# Proteome of the wild-type female mouse sublingual gland [1-193 of 3868]

Sublingual glands from six-month-old wild-type female mice were profiled by TMT-based global proteomics, as controls in a study of the O-glycosylation enzyme GalNAc-T3 (Galnt3). The sublingual gland is mainly a mucous salivary gland. Its principal secreted mucin in mice is Muc19.

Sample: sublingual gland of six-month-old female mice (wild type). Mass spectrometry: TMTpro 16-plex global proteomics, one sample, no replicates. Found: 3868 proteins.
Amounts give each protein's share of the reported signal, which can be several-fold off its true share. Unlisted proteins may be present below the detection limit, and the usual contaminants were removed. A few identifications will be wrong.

gene	name	share (ppm)
Alb	Albumin	15000
Pdia3	Protein disulfide-isomerase A3	8800
Muc19	Mucin-19	8700
Hspa5	Endoplasmic reticulum chaperone BiP	8500
Acta2	Actin, aortic smooth muscle	7400
A2ml1	Alpha-2-macroglobulin-like protein 1	6800
P4hb	Protein disulfide-isomerase	6300
Myh11	Myosin-11	6200
Krt8	Keratin, type II cytoskeletal 8	6100
Rrbp1	Ribosome-binding protein 1	6100
H2bc18	Histone H2B type 2-B	6100
Myh9	Myosin-9	5600
Hspa8	Heat shock cognate 71 kDa protein	5200
Calr	Calreticulin	5100
H1-2	Histone H1.2	4800
Krt18	Keratin, type I cytoskeletal 18	4600
Pdia4	Protein disulfide-isomerase A4	4500
Gfpt1	Glutamine--fructose-6-phosphate aminotransferase [isomerizing] 1	4500
Tf	Serotransferrin	4400
Hsp90b1	Endoplasmin	4300
Flna	Filamin-A	4000
Ncl	Nucleolin	4000
Vim	Vimentin	3900
Sptan1	Spectrin alpha chain, non-erythrocytic 1	3800
Hdlbp	Vigilin	3700
Cltc	Clathrin heavy chain 1	3600
Eef1a1	Elongation factor 1-alpha 1	3500
Vcp	Transitional endoplasmic reticulum ATPase	3500
Eno1	Alpha-enolase	3400
Gapdh	Glyceraldehyde-3-phosphate dehydrogenase	3400
Hbb-b1	Hemoglobin subunit beta-1	3400
Cfl1	Cofilin-1	3300
Tln1	Talin-1	3300
Ppia	Peptidyl-prolyl cis-trans isomerase A	3200
Eef2	Elongation factor 2	3200
Tpm1	Tropomyosin alpha-1 chain	3200
Coro1a	Coronin-1A	3100
Hsp90ab1	Heat shock protein HSP 90-beta	3100
Lcp1	Plastin-2	3100
Sec31a	Protein transport protein Sec31A	3100
Hnrnpa2b1	Heterogeneous nuclear ribonucleoproteins A2/B1	3100
Acly	ATP-citrate synthase	3100
Pkm	Pyruvate kinase PKM	3000
Atp5f1a	ATP synthase F(1) complex subunit alpha, mitochondrial	2900
H1-4	Histone H1.4	2800
Atp5f1b	ATP synthase F(1) complex catalytic subunit beta, mitochondrial	2800
Actn4	Alpha-actinin-4	2800
Atp1a1	Sodium/potassium-transporting ATPase subunit alpha-1	2800
Hba	Hemoglobin subunit alpha	2700
Copa	Coatomer subunit alpha	2700
Hyou1	Hypoxia up-regulated protein 1	2600
Plec	Plectin	2600
Fasn	Fatty acid synthase	2600
Tkt	Transketolase	2600
Actb	Actin, cytoplasmic 1	2500
H4c1	Histone H4	2500
Atp2a3	Sarcoplasmic/endoplasmic reticulum calcium ATPase 3	2500
Calm2	Calmodulin-2	2500
Msn	Moesin	2500
Dync1h1	Cytoplasmic dynein 1 heavy chain 1	2500
Sptbn1	Spectrin beta chain, non-erythrocytic 1	2500
Anxa6	Annexin A6	2500
Npm1	Nucleophosmin	2400
Ywhaz	14-3-3 protein zeta/delta	2400
Bpifa2	BPI fold-containing family A member 2	2400
Hspd1	60 kDa heat shock protein, mitochondrial	2300
Ppib	Peptidyl-prolyl cis-trans isomerase B	2300
Nucb2	Nucleobindin-2	2300
Mdh2	Malate dehydrogenase, mitochondrial	2300
Nans	N-acetylneuraminate-9-phosphate synthase	2200
Pfn1	Profilin-1	2200
Txndc5	Thioredoxin domain-containing protein 5	2200
Tubb4b	Tubulin beta-4B chain	2200
Aldoa	Fructose-bisphosphate aldolase A	2100
Aco2	Aconitate hydratase, mitochondrial	2100
Lmna	Prelamin-A/C	2100
Lman1	Protein ERGIC-53	2000
Acat1	Acetyl-CoA acetyltransferase, mitochondrial	2000
Mdh1	Malate dehydrogenase, cytoplasmic	2000
Anxa5	Annexin A5	2000
Tagln2	Transgelin-2	2000
Cmpk1	UMP-CMP kinase	2000
Pgk1	Phosphoglycerate kinase 1	2000
Ckap4	Cytoskeleton-associated protein 4	1900
Vcl	Vinculin	1900
Dsp	Desmoplakin	1900
Fbn1	Fibrillin-1	1900
Lmnb1	Lamin-B1	1900
Pdxdc1	Pyridoxal-dependent decarboxylase domain-containing protein 1	1900
Tuba1a	Tubulin alpha-1A chain	1900
Cat	Catalase	1900
H3c1	Histone H3.1	1900
Cnn1	Calponin-1	1900
Rpn1	Dolichyl-diphosphooligosaccharide--protein glycosyltransferase subunit 1	1800
Aldh1l2	Mitochondrial 10-formyltetrahydrofolate dehydrogenase	1800
Flnb	Filamin-B	1800
Krt7	Keratin, type II cytoskeletal 7	1800
Amy1	Alpha-amylase 1	1800
Tpi1	Triosephosphate isomerase	1800
Galnt7	N-acetylgalactosaminyltransferase 7	1700
Hnrnpu	Heterogeneous nuclear ribonucleoprotein U	1700
Hmgb1	High mobility group protein B1	1700
Rab1a	Ras-related protein Rab-1A	1700
Hnrnpm	Heterogeneous nuclear ribonucleoprotein M	1700
Taldo1	Transaldolase	1700
Anxa2	Annexin A2	1700
H2ax	Histone H2AX	1700
Arcn1	Coatomer subunit delta	1700
Prdx1	Peroxiredoxin-1	1700
Hspa9	Stress-70 protein, mitochondrial	1700
Dstn	Destrin	1700
Got2	Aspartate aminotransferase, mitochondrial	1600
Copb2	Coatomer subunit beta'	1600
Tagln	Transgelin	1600
Ddx5	Probable ATP-dependent RNA helicase DDX5	1600
Hspa4	Heat shock 70 kDa protein 4	1600
Rps10	Small ribosomal subunit protein eS10	1600
Prdx6	Peroxiredoxin-6	1500
Mia3	Transport and Golgi organization protein 1 homolog	1500
Nxpe4	NXPE family member 4	1500
Serpina1a	Alpha-1-antitrypsin 1-1	1500
Lman1l	Protein ERGIC-53-like	1500
Gdi2	Rab GDP dissociation inhibitor beta	1500
Hnrnpk	Heterogeneous nuclear ribonucleoprotein K	1500
Apoa1	Apolipoprotein A-I	1500
Copb1	Coatomer subunit beta	1500
Uba1	Ubiquitin-like modifier-activating enzyme 1	1400
Snd1	Staphylococcal nuclease domain-containing protein 1	1400
Ugp2	UTP--glucose-1-phosphate uridylyltransferase	1400
Echs1	Enoyl-CoA hydratase, mitochondrial	1400
Ganab	Neutral alpha-glucosidase AB	1400
Gne	Bifunctional UDP-N-acetylglucosamine 2-epimerase/N-acetylmannosamine kinase	1400
Aldh2	Aldehyde dehydrogenase, mitochondrial	1400
Ywhae	14-3-3 protein epsilon	1400
Wdr1	WD repeat-containing protein 1	1400
Anp32a	Acidic leucine-rich nuclear phosphoprotein 32 family member A	1400
C3	Complement C3	1400
Eprs1	Bifunctional glutamate/proline--tRNA ligase	1300
Rps19	Small ribosomal subunit protein eS19	1300
Rps4x	Small ribosomal subunit protein eS4	1300
Sod1	Superoxide dismutase [Cu-Zn]	1300
Aldh6a1	Methylmalonate-semialdehyde/malonate-semialdehyde dehydrogenase [acylating], mitochondrial	1300
Pmm2	Phosphomannomutase 2	1300
Etfa	Electron transfer flavoprotein subunit alpha, mitochondrial	1300
Hadha	Trifunctional enzyme subunit alpha, mitochondrial	1300
Tmsb4x	Thymosin beta-4	1300
Arg1	Arginase-1	1300
Sec16a	Protein transport protein Sec16A	1300
Anxa1	Annexin A1	1200
Slc25a5	ADP/ATP translocase 2	1200
Tpt1	Translationally-controlled tumor protein	1200
Actn1	Alpha-actinin-1	1200
Vdac1	Non-selective voltage-gated ion channel VDAC1	1200
Rack1	Small ribosomal subunit protein RACK1	1200
Pzp	Pregnancy zone protein	1200
Ldha	L-lactate dehydrogenase A chain	1200
Pdia6	Protein disulfide-isomerase A6	1200
Nme1	Nucleoside diphosphate kinase A	1200
Prkcsh	Glucosidase 2 subunit beta	1200
Akr1b1	Aldo-keto reductase family 1 member B1	1200
Nucb1	Nucleobindin-1	1200
Hspe1	10 kDa heat shock protein, mitochondrial	1200
Sec23b	Protein transport protein Sec23B	1200
Hnrnpa3	Heterogeneous nuclear ribonucleoprotein A3	1200
Iqgap1	Ras GTPase-activating-like protein IQGAP1	1200
Etfb	Electron transfer flavoprotein subunit beta	1100
Uso1	General vesicular transport factor p115	1100
Myl12b	Myosin regulatory light chain 12B	1100
Cap1	Adenylyl cyclase-associated protein 1	1100
Cpd	Carboxypeptidase D	1100
Csrp1	Cysteine and glycine-rich protein 1	1100
Chia	Acidic mammalian chitinase	1100
Lmnb2	Lamin-B2	1100
Eef1g	Elongation factor 1-gamma	1100
Pabpc1	Polyadenylate-binding protein 1	1100
Park7	Parkinson disease protein 7 homolog	1100
Rpl3	Large ribosomal subunit protein uL3	1100
Rpl6	Large ribosomal subunit protein eL6	1100
Fh	Fumarate hydratase, mitochondrial	1100
Iqgap2	Ras GTPase-activating-like protein IQGAP2	1100
Atp5f1c	ATP synthase F(1) complex subunit gamma, mitochondrial	1100
Vdac2	Non-selective voltage-gated ion channel VDAC2	1100
Hspg2	Basement membrane-specific heparan sulfate proteoglycan core protein	1100
Hmgb2	High mobility group protein B2	1100
Arhgdia	Rho GDP-dissociation inhibitor 1	1100
Myl6	Myosin light polypeptide 6	1000
Pc	Pyruvate carboxylase, mitochondrial	1000
Ppa1	Inorganic pyrophosphatase	1000
Rpl4	Large ribosomal subunit protein uL4	1000
Stip1	Stress-induced-phosphoprotein 1	1000
Gpi	Glucose-6-phosphate isomerase	1000
Copg1	Coatomer subunit gamma-1	1000
Immt	MICOS complex subunit Mic60	1000

Mucin-19 ranks near the top, together with a heavy complement of ER folding machinery (Pdia3, BiP, P4hb, calreticulin, Pdia4, endoplasmin), as expected for a gland that makes large glycosylated mucins. Gfpt1, the rate-limiting enzyme of hexosamine synthesis that supplies sugar donors for glycosylation, is also abundant. Albumin and hemoglobin reflect blood in the tissue.